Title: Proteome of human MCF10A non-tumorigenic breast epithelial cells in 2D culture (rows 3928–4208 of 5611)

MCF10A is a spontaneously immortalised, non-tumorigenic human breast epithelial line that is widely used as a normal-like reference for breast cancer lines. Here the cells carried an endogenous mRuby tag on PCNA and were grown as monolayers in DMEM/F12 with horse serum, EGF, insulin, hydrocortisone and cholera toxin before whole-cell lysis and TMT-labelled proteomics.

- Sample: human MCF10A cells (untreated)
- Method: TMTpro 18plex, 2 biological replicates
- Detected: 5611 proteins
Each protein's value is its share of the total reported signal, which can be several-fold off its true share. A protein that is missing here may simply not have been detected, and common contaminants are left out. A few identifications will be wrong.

gene	accession	description	share (ppm)
NMI	Q13287	N-myc-interactor	52
INIP	Q9NRY2	SOSS complex subunit C	52
MAP2K6	P52564	Dual specificity mitogen-activated protein kinase kinase 6	52
VPS28	Q9UK41	Vacuolar protein sorting-associated protein 28 homolog	52
NELFA	Q9H3P2	Negative elongation factor A	52
ADAM10	O14672	Disintegrin and metalloproteinase domain-containing protein 10	52
SPAG5	Q96R06	Sperm-associated antigen 5	52
BNIP2	Q12982	BCL2/adenovirus E1B 19 kDa protein-interacting protein 2	52
POLR2M	Q6EEV4	DNA-directed RNA polymerase II subunit GRINL1A, isoforms 4/5	52
MLST8	Q9BVC4	Target of rapamycin complex subunit LST8	52
MRM3	Q9HC36	rRNA methyltransferase 3, mitochondrial	52
TFAP2C	Q92754	Transcription factor AP-2 gamma	52
RNF121	Q9H920	E3 ubiquitin ligase RNF121	52
INTS2	Q9H0H0	Integrator complex subunit 2	52
GNAI2	P04899	Guanine nucleotide-binding protein G(i) subunit alpha-2	52
RPF1	Q9H9Y2	Ribosome production factor 1	52
ASDURF	L0R819	ASNSD1 upstream open reading frame protein	52
SNRPC	P09234	U1 small nuclear ribonucleoprotein C	52
MAD1L1	Q9Y6D9	Mitotic spindle assembly checkpoint protein MAD1	52
COMTD1	Q86VU5	Catechol O-methyltransferase domain-containing protein 1	52
LACTB	P83111	Serine beta-lactamase-like protein LACTB, mitochondrial	52
SENP7	Q9BQF6	Sentrin-specific protease 7	52
MLYCD	O95822	Malonyl-CoA decarboxylase, mitochondrial	52
DPP7	Q9UHL4	Dipeptidyl peptidase 2	51
UBE3D	Q7Z6J8	E3 ubiquitin-protein ligase E3D	51
PGM2L1	Q6PCE3	Glucose 1,6-bisphosphate synthase	51
POLR3C	Q9BUI4	DNA-directed RNA polymerase III subunit RPC3	51
JUND	P17535	Transcription factor JunD	51
CPEB4	Q17RY0	Cytoplasmic polyadenylation element-binding protein 4	51
DENND4B	O75064	DENN domain-containing protein 4B	51
CNNM4	Q6P4Q7	Metal transporter CNNM4	51
KNL1	Q8NG31	Outer kinetochore KNL1 complex subunit KNL1	51
FASTKD1	Q53R41	FAST kinase domain-containing protein 1, mitochondrial	51
RALGPS2	Q86X27	Ras-specific guanine nucleotide-releasing factor RalGPS2	51
MT-ND1	P03886	NADH-ubiquinone oxidoreductase chain 1	51
MALT1	Q9UDY8	Mucosa-associated lymphoid tissue lymphoma translocation protein 1	51
EPHX4	Q8IUS5	Epoxide hydrolase 4	51
RBCK1	Q9BYM8	RanBP-type and C3HC4-type zinc finger-containing protein 1	51
WDCP	Q9H6R7	WD repeat and coiled-coil-containing protein	51
CIAO3	Q9H6Q4	Cytosolic iron-sulfur assembly component 3	51
ARF5	P84085	ADP-ribosylation factor 5	51
FAM89B	Q8N5H3	Leucine repeat adapter protein 25	51
COMMD9	Q9P000	COMM domain-containing protein 9	51
CDK8	P49336	Cyclin-dependent kinase 8	51
LSM2	Q9Y333	U6 snRNA-associated Sm-like protein LSm2	51
PLEKHG3	A1L390	Pleckstrin homology domain-containing family G member 3	51
UQCRQ	O14949	Cytochrome b-c1 complex subunit 8	51
NOB1	Q9ULX3	RNA-binding protein NOB1	51
MARK3	P27448	MAP/microtubule affinity-regulating kinase 3	51
MED12	Q93074	Mediator of RNA polymerase II transcription subunit 12	51
RBPMS	Q93062	RNA-binding protein with multiple splicing	51
AKT1	P31749	RAC-alpha serine/threonine-protein kinase	51
CHMP4A	Q9BY43	Charged multivesicular body protein 4a	50
SPRYD4	Q8WW59	SPRY domain-containing protein 4	50
BCAP29	Q9UHQ4	B-cell receptor-associated protein 29	50
PRKAB1	Q9Y478	5'-AMP-activated protein kinase subunit beta-1	50
MTMR3	Q13615	Phosphatidylinositol-3,5-bisphosphate 3-phosphatase MTMR3	50
CRTAP	O75718	Cartilage-associated protein	50
NEDD8	Q15843	Ubiquitin-like protein NEDD8	50
PLA2G15	Q8NCC3	Lysosomal phospholipase A and acyltransferase	50
RTN4IP1	Q8WWV3	NAD(P)H oxidoreductase RTN4IP1, mitochondrial	50
TMED3	Q9Y3Q3	Transmembrane emp24 domain-containing protein 3	50
AGR2	O95994	Anterior gradient protein 2 homolog	50
RHOA	P61586	Transforming protein RhoA	50
SNX15	Q9NRS6	Sorting nexin-15	50
MED13L	Q71F56	Mediator of RNA polymerase II transcription subunit 13-like	50
ALAD	P13716	Delta-aminolevulinic acid dehydratase	50
PLXNA1	Q9UIW2	Plexin-A1	50
INTS5	Q6P9B9	Integrator complex subunit 5	50
CIC	Q96RK0	Protein capicua homolog	50
HSD17B7	P56937	3-keto-steroid reductase/17-beta-hydroxysteroid dehydrogenase 7	50
TMEM164	Q5U3C3	Transmembrane protein 164	50
PLEKHF2	Q9H8W4	Pleckstrin homology domain-containing family F member 2	50
NDUFC2	O95298	NADH dehydrogenase [ubiquinone] 1 subunit C2	50
RCOR3	Q9P2K3	REST corepressor 3	50
ATOX1	O00244	Copper transport protein ATOX1	50
TTC19	Q6DKK2	Tetratricopeptide repeat protein 19, mitochondrial	50
TRMT10A	Q8TBZ6	tRNA methyltransferase 10 homolog A	50
TRADD	Q15628	Tumor necrosis factor receptor type 1-associated DEATH domain protein	50
MLPH	Q9BV36	Melanophilin	50
MRPL43	Q8N983	Large ribosomal subunit protein mL43	50
HAT1	O14929	Histone acetyltransferase type B catalytic subunit	50
PPOX	P50336	Protoporphyrinogen oxidase	50
TACC3	Q9Y6A5	Transforming acidic coiled-coil-containing protein 3	50
EMC10	Q5UCC4	ER membrane protein complex subunit 10	50
ERCC6L	Q2NKX8	DNA excision repair protein ERCC-6-like	50
TEP1	Q99973	Telomerase protein component 1	49
ITGB5	P18084	Integrin beta-5	49
NCOA3	Q9Y6Q9	Nuclear receptor coactivator 3	49
MED21	Q13503	Mediator of RNA polymerase II transcription subunit 21	49
TJP3	O95049	Tight junction protein ZO-3	49
MRPL40	Q9NQ50	Large ribosomal subunit protein mL40	49
CXorf38	Q8TB03	Uncharacterized protein CXorf38	49
SRSF4	Q08170	Serine/arginine-rich splicing factor 4	49
TRA2A	Q13595	Transformer-2 protein homolog alpha	49
ZFP36L2	P47974	mRNA decay activator protein ZFP36L2	49
AHR	P35869	Aryl hydrocarbon receptor	49
UBXN4	Q92575	UBX domain-containing protein 4	49
ZNF320	A2RRD8	Zinc finger protein 320	49
UBE2Q1	Q7Z7E8	Ubiquitin-conjugating enzyme E2 Q1	49
PDPK1	O15530	3-phosphoinositide-dependent protein kinase 1	49
SLC49A4	Q96SL1	Solute carrier family 49 member 4	49
TFAP4	Q01664	Transcription factor AP-4	49
NAV1	Q8NEY1	Neuron navigator 1	49
LEO1	Q8WVC0	RNA polymerase-associated protein LEO1	49
BCAS3	Q9H6U6	BCAS3 microtubule associated cell migration factor	49
P3H2	Q8IVL5	Prolyl 3-hydroxylase 2	49
SMYD2	Q9NRG4	N-lysine methyltransferase SMYD2	49
SREK1	Q8WXA9	Splicing regulatory glutamine/lysine-rich protein 1	49
CSNK1G1	Q9HCP0	Casein kinase I isoform gamma-1	49
POLR2H	P52434	DNA-directed RNA polymerases I, II, and III subunit RPABC3	49
METTL2B	Q6P1Q9	tRNA N(3)-cytidine methyltransferase METTL2B	49
JMJD6	Q6NYC1	Bifunctional arginine demethylase and lysyl-hydroxylase JMJD6	49
PODXL	O00592	Podocalyxin	49
UQCC2	Q9BRT2	Ubiquinol-cytochrome c reductase complex assembly factor 2	49
ZNF830	Q96NB3	Zinc finger protein 830	49
ZMAT2	Q96NC0	Zinc finger matrin-type protein 2	49
RALBP1	Q15311	RalA-binding protein 1	49
QPRT	Q15274	Nicotinate-nucleotide pyrophosphorylase [carboxylating]	49
KMT2A	Q03164	Histone-lysine N-methyltransferase 2A	49
NIPSNAP3A	Q9UFN0	Protein NipSnap homolog 3A	49
RNF31	Q96EP0	E3 ubiquitin-protein ligase RNF31	49
ESRRA	P11474	Steroid hormone receptor ERR1	49
VMA22	Q96NT0	Vacuolar ATPase assembly protein VMA22	49
TRPC4AP	Q8TEL6	Short transient receptor potential channel 4-associated protein	49
SMG9	Q9H0W8	Nonsense-mediated mRNA decay factor SMG9	49
PEDS1	A5PLL7	Plasmanylethanolamine desaturase 1	49
NCKIPSD	Q9NZQ3	NCK-interacting protein with SH3 domain	48
CBX8	Q9HC52	Chromobox protein homolog 8	48
ANKS1A	Q92625	Ankyrin repeat and SAM domain-containing protein 1A	48
LZTFL1	Q9NQ48	Leucine zipper transcription factor-like protein 1	48
CNOT2	Q9NZN8	CCR4-NOT transcription complex subunit 2	48
RBM23	Q86U06	Probable RNA-binding protein 23	48
SORBS3	O60504	Vinexin	48
IGSF3	O75054	Immunoglobulin superfamily member 3	48
UFM1	P61960	Ubiquitin-fold modifier 1	48
SLC5A6	Q9Y289	Sodium-dependent multivitamin transporter	48
NSD3	Q9BZ95	Histone-lysine N-methyltransferase NSD3	48
SFXN2	Q96NB2	Sideroflexin-2	48
WDR48	Q8TAF3	WD repeat-containing protein 48	48
BCR	P11274	Breakpoint cluster region protein	48
RAD18	Q9NS91	E3 ubiquitin-protein ligase RAD18	48
GPR107	Q5VW38	Protein GPR107	48
ZBTB33	Q86T24	Transcriptional regulator Kaiso	48
PFKFB2	O60825	6-phosphofructo-2-kinase/fructose-2,6-bisphosphatase 2	48
GAN	Q9H2C0	Gigaxonin	48
DAD1	P61803	Dolichyl-diphosphooligosaccharide--protein glycosyltransferase subunit DAD1	48
PARG	Q86W56	Poly(ADP-ribose) glycohydrolase	48
HINT2	Q9BX68	Adenosine 5'-monophosphoramidase HINT2	48
CDC34	P49427	Ubiquitin-conjugating enzyme E2 R1	48
C2orf49	Q9BVC5	Ashwin	48
PACSIN3	Q9UKS6	Protein kinase C and casein kinase substrate in neurons protein 3	48
CMTR1	Q8N1G2	Cap-specific mRNA (nucleoside-2'-O-)-methyltransferase 1	48
PYCR3	Q53H96	Pyrroline-5-carboxylate reductase 3	48
HIKESHI	Q53FT3	Protein Hikeshi	48
MAPKAP1	Q9BPZ7	Target of rapamycin complex 2 subunit MAPKAP1	48
CGGBP1	Q9UFW8	CGG triplet repeat-binding protein 1	48
CWC15	Q9P013	Spliceosome-associated protein CWC15 homolog	48
COA7	Q96BR5	Cytochrome c oxidase assembly factor 7	48
NSUN4	Q96CB9	5-cytosine rRNA methyltransferase NSUN4	48
FAM120C	Q9NX05	Constitutive coactivator of PPAR-gamma-like protein 2	48
ATG2B	Q96BY7	Autophagy-related protein 2 homolog B	48
MTO1	Q9Y2Z2	5-taurinomethyluridine-[tRNA] synthase subunit MTO1, mitochondrial	48
LDLRAP1	Q5SW96	Low density lipoprotein receptor adapter protein 1	48
HNRNPH2	P55795	Heterogeneous nuclear ribonucleoprotein H2	48
SGSM3	Q96HU1	Small G protein signaling modulator 3	48
NCS1	P62166	Neuronal calcium sensor 1	48
DNAJC17	Q9NVM6	DnaJ homolog subfamily C member 17	47
ABR	Q12979	Active breakpoint cluster region-related protein	47
ATP2B4	P23634	Plasma membrane calcium-transporting ATPase 4	47
ZC2HC1A	Q96GY0	Zinc finger C2HC domain-containing protein 1A	47
RAB5B	P61020	Ras-related protein Rab-5B	47
CCDC25	Q86WR0	Coiled-coil domain-containing protein 25	47
POLR3F	Q9H1D9	DNA-directed RNA polymerase III subunit RPC6	47
E2F4	Q16254	Transcription factor E2F4	47
TARDBP	Q13148	TAR DNA-binding protein 43	47
LRRC20	Q8TCA0	Leucine-rich repeat-containing protein 20	47
RPL22L1	Q6P5R6	Ribosomal protein eL22-like	47
ZNF217	O75362	Zinc finger protein 217	47
VMA21	Q3ZAQ7	Vacuolar ATPase assembly integral membrane protein VMA21	47
ARL6	Q9H0F7	ADP-ribosylation factor-like protein 6	47
LRSAM1	Q6UWE0	E3 ubiquitin-protein ligase LRSAM1	47
DERL1	Q9BUN8	Derlin-1	47
RFX1	P22670	MHC class II regulatory factor RFX1	47
DENND6A	Q8IWF6	Protein DENND6A	47
GTPBP2	Q9BX10	GTP-binding protein 2	47
LGMN	Q99538	Legumain	47
STXBP4	Q6ZWJ1	Syntaxin-binding protein 4	47
MRPL58	Q14197	Large ribosomal subunit protein mL62	47
GINS3	Q9BRX5	DNA replication complex GINS protein PSF3	47
LSM14B	Q9BX40	Protein LSM14 homolog B	47
ZDHHC13	Q8IUH4	Palmitoyltransferase ZDHHC13	47
ALG6	Q9Y672	Dolichyl pyrophosphate Man9GlcNAc2 alpha-1,3-glucosyltransferase	47
AHCYL2	Q96HN2	Adenosylhomocysteinase 3	47
AFF4	Q9UHB7	AF4/FMR2 family member 4	47
HIBCH	Q6NVY1	3-hydroxyisobutyryl-CoA hydrolase, mitochondrial	47
SETD1A	O15047	Histone-lysine N-methyltransferase SETD1A	47
CEP131	Q9UPN4	Centrosomal protein of 131 kDa	47
ABCA12	Q86UK0	Glucosylceramide transporter ABCA12	47
H3C15	Q71DI3	Histone H3.2	47
HAX1	O00165	HCLS1-associated protein X-1	47
LENG8	Q96PV6	Leukocyte receptor cluster member 8	47
RBFOX2	O43251	RNA binding protein fox-1 homolog 2	47
TMEM135	Q86UB9	Transmembrane protein 135	47
FMR1	Q06787	Fragile X messenger ribonucleoprotein 1	47
ZNF185	O15231	Zinc finger protein 185	47
H3-7	Q5TEC6	Histone H3-7	47
ALG3	Q92685	Dol-P-Man:Man(5)GlcNAc(2)-PP-Dol alpha-1,3-mannosyltransferase	47
TMEM11	P17152	Transmembrane protein 11, mitochondrial	47
URM1	Q9BTM9	Ubiquitin-related modifier 1	47
UBAP2	Q5T6F2	Ubiquitin-associated protein 2	46
PMF1	Q6P1K2	Polyamine-modulated factor 1	46
CHCHD3	Q9NX63	MICOS complex subunit MIC19	46
TRIM65	Q6PJ69	E3 ubiquitin-protein ligase TRIM65	46
WDR47	O94967	WD repeat-containing protein 47	46
SSH2	Q76I76	Protein phosphatase Slingshot homolog 2	46
LIMCH1	Q9UPQ0	LIM and calponin homology domains-containing protein 1	46
POGK	Q9P215	Pogo transposable element with KRAB domain	46
PCYOX1L	Q8NBM8	Prenylcysteine oxidase 1-like	46
COQ5	Q5HYK3	2-methoxy-6-polyprenyl-1,4-benzoquinol methylase, mitochondrial	46
KIF22	Q14807	Kinesin-like protein KIF22	46
PFDN4	Q9NQP4	Prefoldin subunit 4	46
SNCA	P37840	Alpha-synuclein	46
MBNL1	Q9NR56	Muscleblind-like protein 1	46
SPG11	Q96JI7	Spatacsin	46
ABCA2	Q9BZC7	ATP-binding cassette sub-family A member 2	46
MARS2	Q96GW9	Methionine--tRNA ligase, mitochondrial	46
CSTF2	P33240	Cleavage stimulation factor subunit 2	46
MFSD5	Q6N075	Molybdate-anion transporter	46
PPP4R3B	Q5MIZ7	Serine/threonine-protein phosphatase 4 regulatory subunit 3B	46
CREG1	O75629	Protein CREG1	46
TCIRG1	Q13488	V-type proton ATPase 116 kDa subunit a 3	46
RGS3	P49796	Regulator of G-protein signaling 3	46
TMEM109	Q9BVC6	Voltage-gated monoatomic cation channel TMEM109	46
RAB11B	Q15907	Ras-related protein Rab-11B	46
BOLA1	Q9Y3E2	BolA-like protein 1	46
SLC4A2	P04920	Anion exchange protein 2	46
DAXX	Q9UER7	Death domain-associated protein 6	46
HLA-A	P04439	HLA class I histocompatibility antigen, A alpha chain	46
ALKBH6	Q3KRA9	Probable RNA/DNA demethylase ALKBH6	46
DCAF10	Q5QP82	DDB1- and CUL4-associated factor 10	46
AMDHD2	Q9Y303	N-acetylglucosamine-6-phosphate deacetylase	46
ITGB6	P18564	Integrin beta-6	46
MECP2	P51608	Methyl-CpG-binding protein 2	46
EIF1AD	Q8N9N8	Probable RNA-binding protein EIF1AD	46
CLOCK	O15516	Circadian locomoter output cycles protein kaput	46
ZBED6	P86452	Zinc finger BED domain-containing protein 6	46
STARD7	Q9NQZ5	StAR-related lipid transfer protein 7, mitochondrial	46
XXYLT1	Q8NBI6	Xyloside xylosyltransferase 1	46
EXOSC4	Q9NPD3	Exosome complex component RRP41	46
EDRF1	Q3B7T1	Erythroid differentiation-related factor 1	46
TRMT2A	Q8IZ69	tRNA (uracil-5-)-methyltransferase homolog A	46
GTF2E1	P29083	General transcription factor IIE subunit 1	46
BUB1B	O60566	Mitotic checkpoint serine/threonine-protein kinase BUB1 beta	46
CARHSP1	Q9Y2V2	Calcium-regulated heat-stable protein 1	46
SLC25A4	P12235	ADP/ATP translocase 1	46
HOOK1	Q9UJC3	Protein Hook homolog 1	46
LYRM2	Q9NU23	LYR motif-containing protein 2	46
TNK1	Q13470	Non-receptor tyrosine-protein kinase TNK1	45
SEMA3C	Q99985	Semaphorin-3C	45
TEAD4	Q15561	Transcriptional enhancer factor TEF-3	45
FN3KRP	Q9HA64	Ketosamine-3-kinase	45
NUBPL	Q8TB37	Iron-sulfur cluster transfer protein NUBPL	45
ITPRIP	Q8IWB1	Inositol 1,4,5-trisphosphate receptor-interacting protein	45
CTSB	P07858	Cathepsin B	45
SHANK2	Q9UPX8	SH3 and multiple ankyrin repeat domains protein 2	45
RNF114	Q9Y508	E3 ubiquitin-protein ligase RNF114	45
HIRA	P54198	Protein HIRA	45
UBE2V2	Q15819	Ubiquitin-conjugating enzyme E2 variant 2	45
KIAA1143	Q96AT1	Uncharacterized protein KIAA1143	45
AURKA	O14965	Aurora kinase A	45
PPP1R21	Q6ZMI0	Protein phosphatase 1 regulatory subunit 21	45
CPNE2	Q96FN4	Copine-2	45
CZIB	Q9NWV4	CXXC motif containing zinc binding protein	45
TRMT13	Q9NUP7	tRNA:m(4)X modification enzyme TRM13 homolog	45
PYM1	Q9BRP8	Partner of Y14 and mago	45
RAB30	Q15771	Ras-related protein Rab-30	45
TSR2	Q969E8	Pre-rRNA-processing protein TSR2 homolog	45
TDRKH	Q9Y2W6	Tudor and KH domain-containing protein	45
RPS27	P42677	Small ribosomal subunit protein eS27	45
RABEP1	Q15276	Rab GTPase-binding effector protein 1	45